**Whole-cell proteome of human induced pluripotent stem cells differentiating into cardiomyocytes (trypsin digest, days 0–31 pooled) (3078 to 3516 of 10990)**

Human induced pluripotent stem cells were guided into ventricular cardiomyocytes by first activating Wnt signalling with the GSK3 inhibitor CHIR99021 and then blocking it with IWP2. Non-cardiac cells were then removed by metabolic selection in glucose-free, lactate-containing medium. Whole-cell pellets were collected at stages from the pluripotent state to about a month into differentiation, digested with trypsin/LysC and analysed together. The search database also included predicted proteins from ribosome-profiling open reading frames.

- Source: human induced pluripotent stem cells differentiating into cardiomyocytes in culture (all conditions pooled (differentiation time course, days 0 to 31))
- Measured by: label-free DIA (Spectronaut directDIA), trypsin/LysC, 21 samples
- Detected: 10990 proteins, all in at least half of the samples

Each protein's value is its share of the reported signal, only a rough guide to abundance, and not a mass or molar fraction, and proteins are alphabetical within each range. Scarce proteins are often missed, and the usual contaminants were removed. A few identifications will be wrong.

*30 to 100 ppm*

| gene | protein id |
| --- | --- |
| AAMP | Q13685 |
| ACOX3 | O15254 |
| ADAM17 | P78536 |
| ADPGK | Q9BRR6 |
| AGA | P20933 |
| AGPAT1 | Q99943 |
| AIP | O00170 |
| AKAP13 | Q12802 |
| AKAP9 | A0A0A0MRF6 |
| ALDH16A1 | Q8IZ83 |
| ALG14 | Q96F25 |
| ANAPC4 | Q9UJX5 |
| ANKZF1 | Q9H8Y5 |
| ANO6 | Q4KMQ2 |
| ANPEP | P15144 |
| AP1M2 | Q9Y6Q5 |
| AP3S1 | Q92572 |
| APBB1 | O00213 |
| ARFGAP1 | Q8N6T3 |
| ARHGAP17 | Q68EM7 |
| ARL15 | Q9NXU5 |
| ARMC10 | Q8N2F6 |
| ARMCX3 | Q9UH62 |
| ARPP19 | P56211 |
| ARRB1 | P49407 |
| ARSK | Q6UWY0 |
| ARVCF | O00192 |
| ASCC2 | Q9H1I8 |
| ASCC3 | Q8N3C0 |
| ATG4B | Q9Y4P1 |
| ATM | Q13315 |
| ATP6AP2 | A0A1B0GTB0 |
| ATP6V0C | P27449 |
| ATP6V1D | Q9Y5K8 |
| ATXN2 | A0A2R8Y5A6 |
| AUP1 | Q9Y679 |
| BET1L | B8ZZS0 |
| BRD8 | Q9H0E9 |
| BRD9 | Q9H8M2 |
| BRK1 | Q8WUW1 |
| BRWD1 | Q9NSI6 |
| BSCL2 | Q96G97 |
| BSPRY | Q5W0U4 |
| BTAF1 | O14981 |
| CA14 | Q9ULX7 |
| CACNA2D1 | P54289 |
| CACNA2D2 | Q9NY47 |
| CARM1 | Q86X55 |
| CBR4 | Q8N4T8 |
| CCDC12 | Q8WUD4 |
| CD151 | P48509 |
| CD200 | P41217 |
| CDC16 | Q13042 |
| CDC40 | O60508 |
| CDK2 | P24941 |
| CDYL | Q9Y232 |
| CENPF | P49454 |
| CEP135 | Q66GS9 |
| CFL2 | Q9Y281 |
| CHAF1A | Q13111 |
| CHAF1B | Q13112 |
| CHD1 | A0A087WVF4 |
| CHMP5 | Q9NZZ3 |
| CHMP6 | Q96FZ7 |
| CIAO1 | O76071 |
| CIAO2B | Q9Y3D0 |
| CLIP1 | P30622 |
| CLPTM1L | Q96KA5 |
| CLYBL | Q8N0X4 |
| CNNM3 | Q8NE01 |
| CNOT7 | Q9UIV1 |
| CNOT9 | Q92600 |
| COA7 | Q96BR5 |
| COASY | Q13057 |
| CRK | P46108 |
| CSNK1D | P48730 |
| CSNK1E | P49674 |
| CSNK2A2 | P19784 |
| CUL5 | Q93034 |
| CWC22 | Q9HCG8 |
| CXXC1 | Q9P0U4 |
| DCAF13 | Q9NV06 |
| DCTN4 | Q9UJW0 |
| DCUN1D5 | Q9BTE7 |
| DDI2 | A0AA34QVL7 |
| DDX49 | Q9Y6V7 |
| DERPC | P0CG12 |
| DHODH | Q02127 |
| DHRS2 | Q13268 |
| DIP2A | Q14689 |
| DMAP1 | Q9NPF5 |
| DMD | P11532 |
| DOCK6 | K7ESB7 |
| EBF3 | Q9H4W6 |
| EDC3 | Q96F86 |
| EFHD1 | Q9BUP0 |
| EFNB1 | P98172 |
| EI24 | O14681 |
| EIF2B2 | P49770 |
| ELP2 | Q6IA86 |
| EMC3 | Q9P0I2 |
| EMC6 | Q9BV81 |
| EMILIN2 | Q9BXX0 |
| ENST00000339209_6 | ENST00000339209_6_6:169704005-169724129: |
| EP400 | Q96L91 |
| EPN2 | O95208 |
| EPS15 | A0A994J5A3 |
| ERCC2 | P18074 |
| ERCC4 | Q92889 |
| ERGIC3 | Q9Y282 |
| ERLEC1 | Q96DZ1 |
| EXOC2 | Q96KP1 |
| FAF1 | Q9UNN5 |
| FAM120A | A0A8V8TNY3 |
| FAM241B | Q96D05 |
| FAM50A | Q14320 |
| FBLIM1 | Q8WUP2 |
| FBLN1 | P23142 |
| FBXL8 | Q96CD0 |
| FGF2 | P09038 |
| FHL1 | Q13642 |
| FKBP11 | Q9NYL4 |
| FKBP15 | Q5T1M5 |
| FLAD1 | Q8NFF5 |
| FN3K | Q9H479 |
| FNDC3B | Q53EP0 |
| FRG1 | Q14331 |
| FUCA2 | Q9BTY2 |
| FZD2 | Q14332 |
| G6PC3 | Q9BUM1 |
| GABARAPL2 | P60520 |
| GALC | P54803 |
| GATA4 | P43694 |
| GATA6 | Q92908 |
| GBE1 | Q04446 |
| GCSH | P23434 |
| GEMIN4 | P57678 |
| GET4 | Q7L5D6 |
| GGA2 | Q9UJY4 |
| GGA3 | Q9NZ52 |
| GGCX | P38435 |
| GIGYF2 | Q6Y7W6 |
| GLA | P06280 |
| GMPR2 | Q9P2T1 |
| GNA11 | P29992 |
| GNB4 | Q9HAV0 |
| GNL3L | Q9NVN8 |
| GOLGB1 | Q14789 |
| GOSR1 | O95249 |
| GPC3 | P51654 |
| GPRC5C | Q9NQ84 |
| GTF2B | Q00403 |
| GTF2E1 | P29083 |
| GULP1 | H7BZV7 |
| H0YIV9 | H0YIV9 |
| H6PD | O95479 |
| HACD2 | Q6Y1H2 |
| HAX1 | O00165 |
| hCG_1984214 | I3L0E3 |
| HDHD2 | Q9H0R4 |
| HEXIM1 | O94992 |
| HGH1 | Q9BTY7 |
| HIKESHI | Q53FT3 |
| HLTF | Q14527 |
| HPDL | Q96IR7 |
| HTATIP2 | Q9BUP3 |
| ICMT | O60725 |
| IDH3G | P51553 |
| IGBP1 | P78318 |
| INCENP | Q9NQS7 |
| INS | P01308 |
| INTS10 | Q9NVR2 |
| INTS11 | Q5TA45 |
| INTS13 | Q9NVM9 |
| INTS2 | J3KMZ7 |
| INTS4 | Q96HW7 |
| INTS5 | Q6P9B9 |
| INTS7 | Q9NVH2 |
| IRF2BP1 | Q8IU81 |
| IRGQ | Q8WZA9 |
| ITGA6 | P23229 |
| ITGA7 | Q13683 |
| ITPA | Q9BY32 |
| ITSN1 | Q15811 |
| JMJD6 | Q6NYC1 |
| KDM2B | Q8NHM5 |
| KHDRBS2 | Q5VWX1 |
| KIAA0319L | Q8IZA0 |
| KIF11 | P52732 |
| KIF1A | C9JBH1 |
| KIF4A | O95239 |
| KIN | O60870 |
| KPNA1 | P52294 |
| L1RE1 | Q9UN81 |
| L3MBTL3 | Q96JM7 |
| LANCL2 | Q9NS86 |
| LARP4B | Q92615 |
| LCLAT1 | Q6UWP7 |
| LDAH | B5MDU6 |
| LIMA1 | Q9UHB6 |
| LLPH | Q9BRT6 |
| LMO7 | F8WD26 |
| LMOD1 | P29536 |
| LNPEP | Q9UIQ6 |
| LPCAT4 | Q643R3 |
| LSM1 | O15116 |
| LSM12 | Q3MHD2 |
| MAP2K2 | P36507 |
| MAP2K3 | P46734 |
| MAP7D1 | Q3KQU3 |
| MAPK3 | P27361 |
| MARK2 | Q7KZI7 |
| MARK3 | P27448 |
| MCAT | Q8IVS2 |
| MCMBP | Q9BTE3 |
| MEPCE | Q7L2J0 |
| METTL15 | A6NJ78 |
| METTL16 | Q86W50 |
| METTL17 | Q9H7H0 |
| METTL3 | Q86U44 |
| MGA | A0A994J6L2 |
| MGAT1 | P26572 |
| MIOS | Q9NXC5 |
| MLH1 | P40692 |
| MMGT1 | Q8N4V1 |
| MMP23B | O75086 |
| MRFAP1 | Q9Y605 |
| MRPL21 | Q7Z2W9 |
| MRPL33 | O75394 |
| MRPL54 | Q6P161 |
| MSMO1 | Q15800 |
| MSTRG.20923.31_20 | MSTRG.20923.31_20_20:36173777-36255742:+ |
| MSTRG.24660.11_4 | MSTRG.24660.11_4_4:849675-932187:- |
| MSTRG.29737.5_6 | MSTRG.29737.5_6_6:156777680-157207888:+ |
| MSTRG.3366.2_1 | MSTRG.3366.2_1_1:243126451-243225280:- |
| MTFR1L | Q9H019 |
| MTPAP | Q9NVV4 |
| MYADM | Q96S97 |
| MYO1D | O94832 |
| NAGK | Q9UJ70 |
| NCAPH | Q15003 |
| NCBP3 | Q53F19 |
| NCS1 | P62166 |
| NDUFAF5 | Q5TEU4 |
| NDUFB2 | O95178 |
| NEDD4L | Q96PU5 |
| NEMF | O60524 |
| NENF | Q9UMX5 |
| NHLRC2 | Q8NBF2 |
| NLGN4Y | B4DHI3 |
| NME3 | Q13232 |
| NOB1 | Q9ULX3 |
| NOL11 | Q9H8H0 |
| NOSIP | Q9Y314 |
| NPNT | Q6UXI9 |
| NRAS | P01111 |
| NRDC | O43847 |
| NRF1 | Q16656 |
| NUDT16L1 | Q9BRJ7 |
| OARD1 | Q9Y530 |
| OCIAD2 | Q56VL3 |
| OGFR | Q9NZT2 |
| ORC4 | O43929 |
| PAPOLA | P51003 |
| PARD3 | Q8TEW0 |
| PARS2 | Q7L3T8 |
| PCBD1 | P61457 |
| PCYOX1L | Q8NBM8 |
| PDCL3 | Q9H2J4 |
| PDLIM7 | Q9NR12 |
| PDP1 | Q9P0J1 |
| PGM2 | Q96G03 |
| PGP | A6NDG6 |
| PHAX | Q9H814 |
| PHF3 | Q92576 |
| PHYH | O14832 |
| PIBF1 | Q8WXW3 |
| PIK3C2A | O00443 |
| PLS1 | Q14651 |
| PML | P29590 |
| POLR2D | O15514 |
| POLR2I | P36954 |
| POM121C | A8CG34 |
| POP1 | Q99575 |
| PPAN | Q9NQ55 |
| PPFIBP1 | Q86W92 |
| PPP1R18 | Q6NYC8 |
| PPP4R3A | Q6IN85 |
| PPWD1 | Q96BP3 |
| PRKAA1 | Q13131 |
| PRKACB | P22694 |
| PRKAR2B | P31323 |
| PRMT3 | O60678 |
| PSMD10 | O75832 |
| PSME2 | Q9UL46 |
| PSME4 | Q14997 |
| PSMF1 | Q92530 |
| PSMG2 | Q969U7 |
| PTGFRN | Q9P2B2 |
| PTPN11 | Q06124 |
| PTPRS | Q13332 |
| PTRHD1 | Q6GMV3 |
| PUM1 | Q14671 |
| PWP1 | Q13610 |
| PXN | A0A1B0GTU4 |
| QPCTL | Q9NXS2 |
| RAB11FIP1 | Q6WKZ4 |
| RAB20 | Q9NX57 |
| RAB31 | Q13636 |
| RAB35 | Q15286 |
| RABL3 | Q5HYI8 |
| RABL6 | Q3YEC7 |
| RBBP5 | Q15291 |
| RBM15B | Q8NDT2 |
| RBM6 | P78332 |
| RBM7 | J3KPD3 |
| RBMS3 | Q6XE24 |
| RCC1L | Q96I51 |
| RFC1 | P35251 |
| RNF126 | Q9BV68 |
| RNF185 | Q96GF1 |
| ROCK1 | Q13464 |
| ROCK2 | O75116 |
| RPP25 | Q9BUL9 |
| RPP30 | P78346 |
| RPS19BP1 | Q86WX3 |
| RPS6KA3 | B1AXG1 |
| RREB1 | Q92766 |
| RRM2 | P31350 |
| RTCA | O00442 |
| RTL8C | A6ZKI3 |
| RUFY1 | Q96T51 |
| RUSF1 | Q96GQ5 |
| SBDS | Q9Y3A5 |
| SCAMP2 | O15127 |
| SDHAF4 | Q5VUM1 |
| SEH1L | Q96EE3 |
| SELENBP1 | Q13228 |
| SEPTIN3 | A0A2R8Y4H2 |
| SEPTIN6 | Q14141 |
| SETD3 | Q86TU7 |
| SFSWAP | Q12872 |
| SH3BGRL2 | Q9UJC5 |
| SH3BP1 | Q9Y3L3 |
| SH3BP4 | Q9P0V3 |
| SH3GLB2 | Q9NR46 |
| SH3PXD2B | A1X283 |
| SHMT1 | P34896 |
| SIGMAR1 | Q99720 |
| SIRT1 | Q96EB6 |
| SLC12A9 | Q9BXP2 |
| SLC25A10 | Q9UBX3 |
| SLC27A3 | Q5K4L6 |
| SLC27A4 | Q6P1M0 |
| SLC30A1 | Q9Y6M5 |
| SLC30A9 | Q6PML9 |
| SLC35B2 | Q8TB61 |
| SLC39A14 | Q15043 |
| SLC4A7 | Q9Y6M7 |
| SLK | Q9H2G2 |
| SLMAP | A0A590UJK3 |
| SLX9 | Q9NSI2 |
| SMAD3 | P84022 |
| SMC6 | Q96SB8 |
| SNAPIN | O95295 |
| SNRNP27 | Q8WVK2 |
| SNX9 | A0A7P0T8S8 |
| SORT1 | Q99523 |
| SPECC1L | Q69YQ0 |
| SS18 | Q15532 |
| SSBP3 | Q9BWW4 |
| STAG1 | Q8WVM7 |
| STBD1 | O95210 |
| STK39 | A0A8V8TKT5 |
| STRIP1 | Q5VSL9 |
| STRN4 | Q9NRL3 |
| STX4 | Q12846 |
| SUCO | Q9UBS9 |
| SULT1A1 | P50225 |
| SUOX | P51687 |
| SWAP70 | Q9UH65 |
| TAF9 | Q16594 |
| TATDN1 | Q6P1N9 |
| TBC1D13 | Q9NVG8 |
| TBC1D5 | Q92609 |
| TERF2 | Q15554 |
| THUMPD3 | Q9BV44 |
| TIPRL | O75663 |
| TK1 | P04183 |
| TMEM11 | P17152 |
| TMT1A | Q9H8H3 |
| TMUB1 | Q9BVT8 |
| TMX3 | Q96JJ7 |
| TNFRSF10B | O14763 |
| TNNT2 | A0A590UK91 |
| TOLLIP | Q9H0E2 |
| TOX4 | O94842 |
| TPM2 | A7XZE4 |
| TRAPPC1 | Q9Y5R8 |
| TRAPPC12 | Q8WVT3 |
| TRIP10 | Q15642 |
| TRMT6 | Q9UJA5 |
| TRPT1 | Q86TN4 |
| TSC2 | P49815 |
| TTYH3 | Q9C0H2 |
| UBAP2 | A0A8C8KGQ8 |
| UBE2A | P49459 |
| UBE2O | Q9C0C9 |
| UBL4A | P11441 |
| UBLCP1 | Q8WVY7 |
| UBR5 | O95071 |
| UFC1 | Q9Y3C8 |
| UFSP2 | Q9NUQ7 |
| UPF2 | Q9HAU5 |
| USP11 | G5E9A6 |
| USP8 | P40818 |
| UTP4 | Q969X6 |
| VAC14 | Q08AM6 |
| VANGL2 | A0A8Q3SIN7 |
| VARS2 | A0A0G2JIA5 |
| VMP1 | Q96GC9 |
| VPS11 | A0A087WXL6 |
| VPS13C | Q709C8 |
| VPS18 | Q9P253 |
| VPS33A | Q96AX1 |
| WASHC5 | Q12768 |
| WASL | O00401 |
| WFS1 | O76024 |
| XRCC4 | Q13426 |
| XXYLT1 | Q8NBI6 |
| YIF1B | Q5BJH7 |
| YIPF4 | Q9BSR8 |
| YY1 | P25490 |
| ZDHHC13 | Q8IUH4 |
| ZNF185 | A0A8Q3WKR1 |
| ZNF22 | P17026 |
| ZNF232 | Q9UNY5 |
| ZNF324 | O75467 |
| ZNF346 | Q9UL40 |